RPL8 – 60S ribosomal protein L8 in Felis catus [M3WRT2]

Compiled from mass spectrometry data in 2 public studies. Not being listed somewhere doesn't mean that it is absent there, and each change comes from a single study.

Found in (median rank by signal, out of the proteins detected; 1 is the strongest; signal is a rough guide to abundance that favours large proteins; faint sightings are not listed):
connective tissue	no. 210 of 1800 (1 study)
skeletal muscle	no. 350 of 2100 (1 study)
blood serum	no. 780 of 1600 (1 study)